**CDC42EP1, CRIB domain-containing protein, Gallus gallus**

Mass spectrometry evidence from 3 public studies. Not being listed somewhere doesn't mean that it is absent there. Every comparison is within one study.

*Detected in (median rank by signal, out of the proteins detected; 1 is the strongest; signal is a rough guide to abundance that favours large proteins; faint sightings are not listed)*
* liver	no. 2000 of 5300 (1 study)
* chondrogenic micromass culture	no. 2800 of 5900 (1 study)

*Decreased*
* chondrogenic micromass cultures from chicken embryonic limb bud chondroprogenitor cells; day 15 vs day 1 of chondrogenic culture: quantified only in Day 1 (n=3)
* chondrogenic micromass cultures from chicken embryonic limb bud chondroprogenitor cells; day 6 vs day 1 of chondrogenic culture: quantified only in Day 1 (n=3)

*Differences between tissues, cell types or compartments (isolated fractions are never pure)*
* Gallus gallus embryo cells; migrasomes (collagen) vs cell body: 1.9-fold higher (n=3)